**RhoL (Ras-like GTP-binding protein RhoL) in Drosophila melanogaster**

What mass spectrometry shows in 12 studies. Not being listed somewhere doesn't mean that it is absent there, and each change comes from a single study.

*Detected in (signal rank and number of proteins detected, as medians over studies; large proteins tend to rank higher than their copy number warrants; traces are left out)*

male accessory gland  #510 of 1500 (1 study)
prepupa  #1400 of 6900 (1 study)
larva  #1400 of 5100 (2 studies, 1300 to 1500)
midgut  #980 of 2400 (1 study)
head  #1600 of 5300 (3 studies, 1100 to 3100)
S2R+ cells  #2200 of 4200 (1 study)
testis  #3700 of 5700 (1 study)

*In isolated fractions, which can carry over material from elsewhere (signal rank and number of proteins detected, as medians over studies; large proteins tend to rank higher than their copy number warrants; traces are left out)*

S2 cells, lipid droplets  #530 of 4100 (1 study)
Kc167 cells, nucleus  #800 of 3600 (1 study)
L2-4 cells, soluble nuclear extract  #910 of 3800 (1 study)

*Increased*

fat body of third instar Drosophila melanogaster larvae; POLγ exonuclease-deficient mtDNA mutator vs tamas wild-type control: 1.9-fold (n=4)